**SPR (Sepiapterin reductase), Macaca mulatta [F6YUE9]**

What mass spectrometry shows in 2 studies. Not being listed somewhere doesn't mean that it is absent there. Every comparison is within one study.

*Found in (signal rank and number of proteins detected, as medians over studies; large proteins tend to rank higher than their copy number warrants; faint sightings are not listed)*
* kidney  rank 360 of 5900 (1 study)
* liver  rank 400 of 4900 (1 study)
* adrenal gland  rank 610 of 7100 (1 study)
* cecum  rank 670 of 6500 (1 study)
* thyroid gland  rank 640 of 5000 (1 study)
* duodenum  rank 740 of 5900 (1 study)
* stomach  rank 790 of 6600 (1 study)
* ileocecum  rank 720 of 5300 (1 study)
* ovary  rank 690 of 4400 (1 study)
* pancreas  rank 910 of 5300 (1 study)
* spleen  rank 1100 of 6400 (1 study)
* carotid artery  rank 900 of 4500 (1 study)
* fallopian tube  rank 1300 of 6400 (1 study)
* uterus  rank 1100 of 4800 (1 study)
* thymus  rank 1400 of 6800 (1 study)
* hypothalamus  rank 1400 of 6100 (1 study)
* aortic arch  rank 1300 of 4800 (1 study)
* lung  rank 1500 of 6200 (1 study)
* hippocampus  rank 1500 of 5800 (1 study)
* pituitary gland  rank 1700 of 7200 (1 study)
* skeletal muscle  rank 920 of 2000 (1 study)
* heart  rank 1200 of 3300 (1 study)
* femoral artery  rank 1200 of 3500 (1 study)
* seminal plasma  rank 900 of 1600 (1 study)
* facial skin  rank 1300 of 3400 (1 study)
* supramarginal gyrus  rank 1800 of 6200 (1 study)
* frontal pole  rank 2000 of 6000 (1 study)
* superior temporal gyrus  rank 2000 of 6000 (1 study)
* femoral vein  rank 1500 of 3300 (1 study)